Title: 5571804 – 3-hydroxyacyl-CoA dehydrogenase type-2 in Aedes aegypti

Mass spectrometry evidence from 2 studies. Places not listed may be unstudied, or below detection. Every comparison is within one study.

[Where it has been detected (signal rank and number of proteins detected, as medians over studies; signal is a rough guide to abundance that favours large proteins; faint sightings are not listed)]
embryo (Aedes aegypti with Wolbachia pipientis) [no. 410 of 1000 (1 study)]
testis (Aedes aegypti with Wolbachia pipientis) [no. 820 of 2400 (1 study)]
Aag-2 cells (Aedes aegypti with Chikungunya virus) [no. 660 of 1300 (1 study)]
Aag-2 cells [no. 750 of 1400 (1 study)]